# DYNC1I1 Cytoplasmic dynein 1 intermediate chain 1 in Sus scrofa

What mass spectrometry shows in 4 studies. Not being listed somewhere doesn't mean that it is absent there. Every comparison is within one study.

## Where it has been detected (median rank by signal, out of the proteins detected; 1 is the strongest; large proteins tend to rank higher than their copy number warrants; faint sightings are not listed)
cerebral cortex; #790 of 4600 (1 study)
caudate nucleus; #1100 of 5100 (1 study)
pituitary gland; #1800 of 6400 (1 study)
oocytes; #1000 of 1700 (1 study)
left ventricle; #3300 of 5000 (1 study)